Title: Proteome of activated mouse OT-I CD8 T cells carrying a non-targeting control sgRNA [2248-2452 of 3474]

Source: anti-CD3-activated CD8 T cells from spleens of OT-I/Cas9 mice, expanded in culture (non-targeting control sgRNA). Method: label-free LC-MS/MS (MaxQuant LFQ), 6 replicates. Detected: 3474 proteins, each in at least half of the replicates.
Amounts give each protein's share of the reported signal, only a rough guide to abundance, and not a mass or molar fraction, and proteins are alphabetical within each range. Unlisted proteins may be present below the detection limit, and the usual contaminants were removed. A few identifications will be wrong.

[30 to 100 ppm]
* Abi3
* Aco1
* Acot8
* Adam8
* Adnp
* Aim2
* Asrgl1
* Atp6v1f
* Atxn10
* Auh
* Aven
* Bag1
* Bag2
* Bcat2
* Bccip
* Bcl2l1
* Bicd2
* Birc6
* Bpnt1
* Camk2d
* Ccdc6
* Cdc40
* Chp1
* Ciao1
* Cmas
* Cmss1
* Cops2
* Crot
* Ctnna1
* Cul2
* Dap3
* Ddx31
* Dhodh
* Dhrs4
* Dhx36
* Dnajc11
* Dynll1/Dynll2
* Edc3
* Eif1a
* Eif1ad
* Eif4ebp1
* Elp1
* Endog
* Ezh2
* Fam114a2
* Fhl3
* Gabarapl2
* Gga1
* Glmn
* Gne
* Gnl3l
* Golga5
* Golim4
* Golph3
* Gosr2
* Gphn
* Grsf1
* Gsk3a
* Gsk3b
* Hacd3
* Hddc2
* Hectd1
* Hibch
* Hmgcl
* Hmgn5
* Iigp1
* Ikbkg
* Ilk
* Imp4
* Inip
* IntS13
* Itgb1
* Itsn2
* Ivd
* Iws1
* Klc1
* Klhdc4
* Lamtor4
* Lims1
* Lin7c
* Lsm1
* Lsm14a
* Mdp1
* Mecr
* Med22
* Memo1
* Mepce
* Mga
* Mov10
* Mrpl3
* Mrpl53
* Mrpl9
* Mrps16
* Mrps17
* Mrps26
* Mrps31
* Mrps9
* Msra
* Myo18a
* Naxd
* Nck1
* Nckap1l
* Ncoa5
* Ndufab1
* Nedd4
* Nek7
* Nip7
* Nipbl
* Nle1
* Nmd3
* Nol11
* Nubp1
* Nufip2
* Nup43
* Nusap1
* Pafah1b3
* Papss1
* Parp9
* Parvg
* Pcbd2
* Pcif1
* Pcm1
* Pdlim5
* Pea15
* Pgm3
* Phax
* Phf2
* Pih1d1
* Pkn1
* Plcg1
* Plod2
* Plrg1
* Pnkp
* Poldip2
* Ppig
* Ppil4
* Prc1
* Preb
* Psmd10
* Pus10
* Q3TQI7 – Splicing factor C9orf78 homolog
* Q8R3Y5 – Uncharacterized protein C19orf47 homolog
* Ranbp9
* Rbm12
* Rbm19
* Rcor1
* Ric8a
* Rmdn3
* Rnaseh2c
* Rps19bp1
* Rrp15
* RtcA
* Samsn1
* Sco1
* Scyl2
* Sec24a
* Sec61g
* Senp3
* Serpinb6
* Snap23
* Spout1
* Sptlc2
* Srsf4
* Stim1
* Strn4
* Sugp1
* Swap70
* Syap1
* Syf2
* Syne3
* Taco1
* Taf10
* Taok3
* Tbc1d15
* Tbcd
* Tbl1xr1
* Tgfb1
* Tma16
* Tpx2
* Trappc2l
* Trim16
* Trip12
* Trmt2a
* Trpv2
* Tsnax
* Ubash3a
* Ube2a
* Ube2o
* Ubr4
* Ubr5
* Upp1
* Usp15
* Utp20
* Utp6
* Vamp3
* Vps37b
* Vps4a
* Wdhd1
* Wdr18
* Wdr91
* Wtap
* Yrdc
* Znf622
* Zranb2
* Zwint